## Methylhistamine

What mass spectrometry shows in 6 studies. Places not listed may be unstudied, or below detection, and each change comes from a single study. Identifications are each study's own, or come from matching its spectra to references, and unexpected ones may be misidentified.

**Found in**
• blood plasma (Homo sapiens) [1 study]
• urine (Homo sapiens) [1 study]
• bone marrow (Mus musculus) [1 study]

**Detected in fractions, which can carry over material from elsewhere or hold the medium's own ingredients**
• reactor water, culture medium (microbial community) [1 study]

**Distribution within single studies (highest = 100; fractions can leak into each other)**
• Mus musculus: hypothalamus 100, basal ganglia 52, thalamus 45, hippocampus 34, down to medulla 10

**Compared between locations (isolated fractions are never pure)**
• Mus musculus | cerebellum vs cerebral cortex, both 16 weeks old | 5.2x lower (n=16)
• brain regions of 92-week-old wild-type C57BL/6N mice | cerebellum vs cerebral cortex | 2.2x lower (n=16)